**Glycine max LOC100797652, Tubulin beta chain [A0A0R0JYY8]**

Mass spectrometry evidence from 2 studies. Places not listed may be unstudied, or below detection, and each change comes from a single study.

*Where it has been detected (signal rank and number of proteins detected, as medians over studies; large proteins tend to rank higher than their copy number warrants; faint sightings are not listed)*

root: rank 800 of 5500 (1 study)
radicle: rank 1100 of 3100 (1 study)

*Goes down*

50 mM CaCl2 vs water, in radicles of germinating soybean seeds: 13-fold (n=3)
flooding (2 days) vs non-flooded, in mutant line, in roots including hypocotyl of 4-day-old soybean seedlings, flooding-tolerant mutant line: 1.8-fold (n=3)